## Protein content of cultured human keratinocytes [1-289 of 4921]

Cultured human keratinocytes were collected as cell pellets and their proteins profiled. They served as unedited controls for CRISPR knockouts of ALOX5 and OXTR, genes proposed as therapeutic targets in psoriasis.

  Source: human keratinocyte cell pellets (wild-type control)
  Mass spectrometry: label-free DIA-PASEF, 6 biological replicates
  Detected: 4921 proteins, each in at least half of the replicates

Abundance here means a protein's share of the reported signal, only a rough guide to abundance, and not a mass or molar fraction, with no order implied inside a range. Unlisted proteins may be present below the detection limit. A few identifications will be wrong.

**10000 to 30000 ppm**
Actin, cytoplasmic 1 (ACTB) [P60709]; Glyceraldehyde-3-phosphate dehydrogenase (GAPDH) [P04406]; Heat shock protein HSP 90-beta (HSP90AB1) [P08238]; Keratin, type II cytoskeletal 1 (KRT1) [P04264]; Keratin, type I cytoskeletal 14 (KRT14) [P02533]; Keratin, type I cytoskeletal 17 (KRT17) [Q04695]; Keratin, type II cytoskeletal 5 (KRT5) [P13647]; Keratin, type II cytoskeletal 6A (KRT6A) [P02538].

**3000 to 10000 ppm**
Alpha-actinin-1 (ACTN1) [P12814]; Fructose-bisphosphate aldolase A (ALDOA) [P04075]; Annexin A1 (ANXA1) [P04083]; Annexin A2 (ANXA2) [P07355]; Annexin A3 (ANXA3) [P12429]; Elongation factor 1-alpha 1 (EEF1A1/EEF1A1P5) [P68104]; Elongation factor 2 (EEF2) [P13639]; Alpha-enolase (ENO1) [P06733]; Filamin-A (FLNA) [P21333]; Filamin-B (FLNB) [O75369]; Glutathione S-transferase P (GSTP1) [P09211]; Histone H2A type 2-C (H2AC20/H2AC18) [Q16777]; Histone H2A type 2-B (H2AC21) [Q8IUE6]; Histone H3.1 (H3C1/H3-3A/H3C15) [P68431]; Histone H4 (H4C1) [P62805].
Heat shock protein HSP 90-alpha (HSP90AA1) [P07900]; Endoplasmin (HSP90B1) [P14625]; Endoplasmic reticulum chaperone BiP (HSPA5) [P11021]; Heat shock cognate 71 kDa protein (HSPA8) [P11142]; Heat shock protein beta-1 (HSPB1) [P04792]; Keratin, type I cytoskeletal 10 (KRT10) [P13645]; Keratin, type I cytoskeletal 16 (KRT16) [P08779]; Moesin (MSN) [P26038]; Myosin-9 (MYH9) [P35579]; Protein disulfide-isomerase A3 (PDIA3) [P30101]; PDZ and LIM domain protein 1 (PDLIM1) [O00151]; Profilin-1 (PFN1) [P07737]; Phosphoglycerate kinase 1 (PGK1) [P00558]; Pyruvate kinase PKM (PKM) [P14618]; Plectin (PLEC) [Q15149].
Peptidyl-prolyl cis-trans isomerase A (PPIA) [P62937]; Peroxiredoxin-1 (PRDX1) [Q06830]; Ubiquitin-ribosomal protein eS31 fusion protein (RPS27A) [P62979]; Serpin B5 (SERPINB5) [P36952]; 14-3-3 protein sigma (SFN) [P31947]; Transketolase (TKT) [P29401]; Tropomyosin alpha-1 chain (TPM1) [P09493]; Tubulin beta chain (TUBB) [P07437]; Tubulin beta-6 chain (TUBB6) [Q9BUF5]; Vimentin (VIM) [P08670].

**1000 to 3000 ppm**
ATP-citrate synthase (ACLY) [P53396]; Alpha-actinin-4 (ACTN4) [O43707]; Adenosylhomocysteinase (AHCY) [P23526]; Neuroblast differentiation-associated protein AHNAK (AHNAK) [Q09666]; Annexin A5 (ANXA5) [P08758]; Annexin A8-like protein 1 (ANXA8L1) [Q5VT79]; Rho GDP-dissociation inhibitor 1 (ARHGDIA) [P52565]; Actin-related protein 2/3 complex subunit 4 (ARPC4) [P59998]; ATP synthase F(1) complex subunit alpha, mitochondrial (ATP5F1A) [P25705]; ATP synthase F(1) complex subunit beta, mitochondrial (ATP5F1B) [P06576]; Basigin (BSG) [P35613]; Calreticulin (CALR) [P27797]; Adenylyl cyclase-associated protein 1 (CAP1) [Q01518]; Macrophage-capping protein (CAPG) [P40121]; F-actin-capping protein subunit alpha-1 (CAPZA1) [P52907]; Cofilin-1 (CFL1) [P23528]; Cytoskeleton-associated protein 4 (CKAP4) [Q07065]; Chloride intracellular channel protein 1 (CLIC1) [O00299]; Clathrin heavy chain 1 (CLTC) [Q00610]; Cathepsin B (CTSB) [P07858]; Dolichyl-diphosphooligosaccharide--protein glycosyltransferase 48 kDa subunit (DDOST) [P39656]; Elongation factor 1-gamma (EEF1G) [P26641]; Eukaryotic initiation factor 4A-I (EIF4A1) [P60842]; Eukaryotic translation initiation factor 5A-1 (EIF5A) [P63241].
Endoplasmic reticulum resident protein 29 (ERP29) [P30040]; Ezrin (EZR) [P15311]; Fatty acid synthase (FASN) [P49327]; Farnesyl pyrophosphate synthase (FDPS) [P14324]; Peptidyl-prolyl cis-trans isomerase FKBP1A (FKBP1A) [P62942]; Neutral alpha-glucosidase AB (GANAB) [Q14697]; Histone H1.4 (H1-4) [P10412]; Histone H1.5 (H1-5) [P16401]; Histone H2B type 1-K (H2BC12/H2BC4) [O60814]; Heterogeneous nuclear ribonucleoprotein A1 (HNRNPA1) [P09651]; Heterogeneous nuclear ribonucleoproteins A2/B1 (HNRNPA2B1) [P22626]; Heterogeneous nuclear ribonucleoprotein A3 (HNRNPA3) [P51991]; Heterogeneous nuclear ribonucleoproteins C1/C2 (HNRNPC) [P07910]; Heat shock 70 kDa protein 1A (HSPA1A/HSPA1B) [P0DMV8]; Stress-70 protein, mitochondrial (HSPA9) [P38646]; 60 kDa heat shock protein, mitochondrial (HSPD1) [P10809]; 10 kDa heat shock protein, mitochondrial (HSPE1) [P61604]; Interleukin-18 (IL18) [Q14116]; Integrin beta-4 (ITGB4) [P16144]; Keratin, type I cytoskeletal 18 (KRT18) [P05783]; Keratin, type II cytoskeletal 6B (KRT6B) [P04259]; Keratin, type II cytoskeletal 7 (KRT7) [P08729]; Keratin, type II cytoskeletal 75 (KRT75) [O95678]; Keratin, type II cytoskeletal 2 oral (KRT76) [Q01546].
Keratin, type II cytoskeletal 8 (KRT8) [P05787]; Keratin, type I cytoskeletal 9 (KRT9) [P35527]; L-lactate dehydrogenase A chain (LDHA) [P00338]; L-lactate dehydrogenase B chain (LDHB) [P07195]; Galectin-1 (LGALS1) [P09382]; Galectin-7 (LGALS7) [P47929]; Prelamin-A/C (LMNA) [P02545]; Malate dehydrogenase, cytoplasmic (MDH1) [P40925]; Malate dehydrogenase, mitochondrial (MDH2) [P40926]; Myosin regulatory light chain 12B (MYL12B/MYL12A) [O14950]; Nucleolin (NCL) [P19338]; Nucleoside diphosphate kinase B (NME2) [P22392]; Nucleophosmin (NPM1) [P06748]; Protein disulfide-isomerase (P4HB) [P07237]; Parkinson disease protein 7 (PARK7) [Q99497]; Protein disulfide-isomerase A4 (PDIA4) [P13667]; Protein disulfide-isomerase A6 (PDIA6) [Q15084]; Phosphoglycerate mutase 1 (PGAM1) [P18669]; Plastin-3 (PLS3) [P13797]; Peptidyl-prolyl cis-trans isomerase B (PPIB) [P23284]; Peroxiredoxin-5, mitochondrial (PRDX5) [P30044]; Peroxiredoxin-6 (PRDX6) [P30041]; Ras-related protein Rab-1A (RAB1A) [P62820]; GTP-binding nuclear protein Ran (RAN) [P62826].
Large ribosomal subunit protein uL11 (RPL12) [P30050]; Large ribosomal subunit protein eL13 (RPL13) [P26373]; Large ribosomal subunit protein uL13 (RPL13A) [P40429]; Large ribosomal subunit protein eL14 (RPL14) [P50914]; Large ribosomal subunit protein eL15 (RPL15) [P61313]; Large ribosomal subunit protein eL18 (RPL18) [Q07020]; Large ribosomal subunit protein eL19 (RPL19) [P84098]; Large ribosomal subunit protein uL23 (RPL23A) [P62750]; Large ribosomal subunit protein uL15 (RPL27A) [P46776]; Large ribosomal subunit protein eL6 (RPL6) [Q02878]; Large ribosomal subunit protein P2 (RPLP2) [P05387]; Small ribosomal subunit protein uS11 (RPS14) [P62263]; Small ribosomal subunit protein uS13 (RPS18) [P62269]; Small ribosomal subunit protein uS3 (RPS3) [P23396]; Small ribosomal subunit protein eS1 (RPS3A) [P61247]; Small ribosomal subunit protein eS8 (RPS8) [P62241]; Small ribosomal subunit protein uS2 (RPSA) [P08865]; Reticulon-4 (RTN4) [Q9NQC3]; Protein S100-A10 (S100A10) [P60903]; Protein S100-A11 (S100A11) [P31949]; Protein S100-A2 (S100A2) [P29034]; Protein S100-A6 (S100A6) [P06703]; Plasminogen activator inhibitor 2 (SERPINB2) [P05120]; Solute carrier family 25 member 3 (SLC25A3) [Q00325].
ADP/ATP translocase 3 (SLC25A6) [P12236]; Staphylococcal nuclease domain-containing protein 1 (SND1) [Q7KZF4]; Thrombospondin-1 (THBS1) [P07996]; Triosephosphate isomerase (TPI1) [P60174]; Tropomyosin alpha-3 chain (TPM3) [P06753]; Tropomyosin alpha-4 chain (TPM4) [P67936]; Tubulin alpha-4A chain (TUBA4A) [P68366]; Tubulin beta-4B chain (TUBB4B) [P68371]; Thioredoxin (TXN) [P10599]; Thioredoxin domain-containing protein 17 (TXNDC17) [Q9BRA2]; Vinculin (VCL) [P18206]; Transitional endoplasmic reticulum ATPase (VCP) [P55072]; Non-selective voltage-gated ion channel VDAC1 (VDAC1) [P21796]; Non-selective voltage-gated ion channel VDAC2 (VDAC2) [P45880]; WD repeat-containing protein 1 (WDR1) [O75083]; 14-3-3 protein gamma (YWHAG) [P61981]; 14-3-3 protein zeta/delta (YWHAZ) [P63104].

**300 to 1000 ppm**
Cytosolic acyl coenzyme A thioester hydrolase (ACOT7) [O00154]; Actin, alpha skeletal muscle (ACTA1) [P68133]; Protein AHNAK2 (AHNAK2) [Q8IVF2]; Adenylate kinase 2, mitochondrial (AK2) [P54819]; Rho GTPase-activating protein 1 (ARHGAP1) [Q07960]; Bifunctional purine biosynthesis protein ATIC (ATIC) [P31939]; Sodium/potassium-transporting ATPase subunit alpha-1 (ATP1A1) [P05023]; B-cell receptor-associated protein 31 (BCAP31) [P51572]; Calnexin (CANX) [P27824]; Calpain-1 catalytic subunit (CAPN1) [P07384]; Calpain-2 catalytic subunit (CAPN2) [P17655]; Calpain small subunit 1 (CAPNS1) [P04632]; F-actin-capping protein subunit beta (CAPZB) [P47756]; Calcium-regulated heat-stable protein 1 (CARHSP1) [Q9Y2V2]; Caveolin-1 (CAV1) [Q03135]; Carbonyl reductase [NADPH] 1 (CBR1) [P16152].
T-complex protein 1 subunit beta (CCT2) [P78371]; T-complex protein 1 subunit epsilon (CCT5) [P48643]; T-complex protein 1 subunit theta (CCT8) [P50990]; Hsp90 co-chaperone Cdc37 (CDC37) [Q16543]; UMP-CMP kinase (CMPK1) [P30085]; Cytosolic non-specific dipeptidase (CNDP2) [Q96KP4]; Coronin-1C (CORO1C) [Q9ULV4]; Rootletin (CROCC) [Q5TZA2]; Cathepsin D (CTSD) [P07339]; Src substrate cortactin (CTTN) [Q14247]; Spliceosome RNA helicase DDX39B (DDX39B) [Q13838]; ATP-dependent RNA helicase DDX3X (DDX3X) [O00571]; Desmoplakin (DSP) [P15924]; Destrin (DSTN) [P60981]; Elongation factor 1-beta (EEF1B2) [P24534]; Elongation factor 1-delta (EEF1D) [P29692].
Eukaryotic translation initiation factor 3 subunit C (EIF3C) [Q99613]; Eukaryotic translation initiation factor 6 (EIF6) [P56537]; Epiplakin (EPPK1) [P58107]; Persulfide dioxygenase ETHE1, mitochondrial (ETHE1) [O95571]; Fatty acid-binding protein 5 (FABP5) [Q01469]; Peptidyl-prolyl cis-trans isomerase FKBP2 (FKBP2) [P26885]; Peptidyl-prolyl cis-trans isomerase FKBP9 (FKBP9) [O95302]; Fascin (FSCN1) [Q16658]; Ferritin heavy chain (FTH1) [P02794]; Ferritin light chain (FTL) [P02792]; RNA-binding protein FUS (FUS) [P35637]; Ras GTPase-activating protein-binding protein 1 (G3BP1) [Q13283]; Rab GDP dissociation inhibitor beta (GDI2) [P50395]; Guanine nucleotide-binding protein G(i) subunit alpha-2 (GNAI2) [P04899]; Glucose-6-phosphate isomerase (GPI) [P06744]; Heterogeneous nuclear ribonucleoprotein H (HNRNPH1) [P31943].
Heterogeneous nuclear ribonucleoprotein K (HNRNPK) [P61978]; Heterogeneous nuclear ribonucleoprotein M (HNRNPM) [P52272]; Heterogeneous nuclear ribonucleoprotein U (HNRNPU) [Q00839]; Hypoxia up-regulated protein 1 (HYOU1) [Q9Y4L1]; Isocitrate dehydrogenase [NADP] cytoplasmic (IDH1) [O75874]; Interleukin enhancer-binding factor 3 (ILF3) [Q12906]; Ras GTPase-activating-like protein IQGAP1 (IQGAP1) [P46940]; Kinesin-1 heavy chain (KIF5B) [P33176]; Importin subunit beta-1 (KPNB1) [Q14974]; Keratin, type II cytoskeletal 2 epidermal (KRT2) [P35908]; Laminin subunit gamma-2 (LAMC2) [Q13753]; Lysosome-associated membrane glycoprotein 1 (LAMP1) [P11279]; Core histone macro-H2A.1 (MACROH2A1) [O75367]; Major vault protein (MVP) [Q14764]; Myosin light polypeptide 6 (MYL6) [P60660]; Myosin regulatory light polypeptide 9 (MYL9) [P24844].
Nascent polypeptide-associated complex subunit alpha, muscle-specific form (NACA) [E9PAV3]; Nicotinamide phosphoribosyltransferase (NAMPT) [P43490]; Nucleosome assembly protein 1-like 1 (NAP1L1) [P55209]; Nucleosome assembly protein 1-like 4 (NAP1L4) [Q99733]; Ornithine aminotransferase, mitochondrial (OAT) [P04181]; Proliferation-associated protein 2G4 (PA2G4) [Q9UQ80]; Polyadenylate-binding protein 1 (PABPC1) [P11940]; Phosphatidylethanolamine-binding protein 1 (PEBP1) [P30086]; 6-phosphogluconate dehydrogenase, decarboxylating (PGD) [P52209]; Membrane-associated progesterone receptor component 1 (PGRMC1) [O00264]; Prohibitin 1 (PHB1) [P35232]; Inorganic pyrophosphatase (PPA1) [Q15181]; Serine/threonine-protein phosphatase 2A 65 kDa regulatory subunit A alpha isoform (PPP2R1A) [P30153]; Proteasome subunit alpha type-1 (PSMA1) [P25786]; 26S proteasome regulatory subunit 6A (PSMC3) [P17980]; Polypyrimidine tract-binding protein 1 (PTBP1) [P26599].
Glycogen phosphorylase, brain form (PYGB) [P11216]; Ras-related protein Rab-7a (RAB7A) [P51149]; Ras-related C3 botulinum toxin substrate 1 (RAC1) [P63000]; Small ribosomal subunit protein RACK1 (RACK1) [P63244]; Ras-related protein Ral-A (RALA) [P11233]; Large ribosomal subunit protein uL1 (RPL10A) [P62906]; Large ribosomal subunit protein uL5 (RPL11) [P62913]; Large ribosomal subunit protein eL22 (RPL22) [P35268]; Large ribosomal subunit protein eL24 (RPL24) [P83731]; Large ribosomal subunit protein uL24 (RPL26) [P61254]; Large ribosomal subunit protein eL27 (RPL27) [P61353]; Large ribosomal subunit protein uL3 (RPL3) [P39023]; Large ribosomal subunit protein eL31 (RPL31) [P62899]; Large ribosomal subunit protein eL33 (RPL35A) [P18077]; Large ribosomal subunit protein uL4 (RPL4) [P36578]; Large ribosomal subunit protein uL18 (RPL5) [P46777].
Large ribosomal subunit protein uL30 (RPL7) [P18124]; Large ribosomal subunit protein eL8 (RPL7A) [P62424]; Large ribosomal subunit protein uL2 (RPL8) [P62917]; Large ribosomal subunit protein uL6 (RPL9) [P32969]; Large ribosomal subunit protein uL10 (RPLP0) [P05388]; Dolichyl-diphosphooligosaccharide--protein glycosyltransferase subunit 1 (RPN1) [P04843]; Small ribosomal subunit protein uS8 (RPS15A) [P62244]; Small ribosomal subunit protein uS9 (RPS16) [P62249]; Small ribosomal subunit protein eS19 (RPS19) [P39019]; Small ribosomal subunit protein uS5 (RPS2) [P15880]; Small ribosomal subunit protein eS4, X isoform (RPS4X) [P62701]; Small ribosomal subunit protein eS7 (RPS7) [P62081]; Small ribosomal subunit protein uS4 (RPS9) [P46781]; Septin-2 (SEPTIN2) [Q15019]; Serpin H1 (SERPINH1) [P50454]; Protein SET (SET) [Q01105].
Serine hydroxymethyltransferase, mitochondrial (SHMT2) [P34897]; Small nuclear ribonucleoprotein Sm D2 (SNRPD2) [P62316]; Spermidine synthase (SRM) [P19623]; Stress-induced-phosphoprotein 1 (STIP1) [P31948]; Heterogeneous nuclear ribonucleoprotein Q (SYNCRIP) [O60506]; Transgelin-2 (TAGLN2) [P37802]; T-complex protein 1 subunit alpha (TCP1) [P17987]; Transferrin receptor protein 1 (TFRC) [P02786]; Protein-glutamine gamma-glutamyltransferase 2 (TGM2) [P21980]; Talin-1 (TLN1) [Q9Y490]; Transcription intermediary factor 1-beta (TRIM28) [Q13263]; Tubulin beta-2A chain (TUBB2A) [Q13885]; Ubiquitin-like modifier-activating enzyme 1 (UBA1) [P22314]; UTP--glucose-1-phosphate uridylyltransferase (UGP2) [Q16851]; Synaptic vesicle membrane protein VAT-1 homolog (VAT1) [Q99536]; 14-3-3 protein epsilon (YWHAE) [P62258].

Besides actin and glycolytic enzymes, the most abundant proteins are basal keratinocyte keratins KRT5 and KRT14, with KRT6A, KRT16 and KRT17, which mark activated or proliferating keratinocytes. The differentiation keratins KRT1 and KRT10 are also prominent. Values are each protein's share of the total protein signal, not absolute amounts.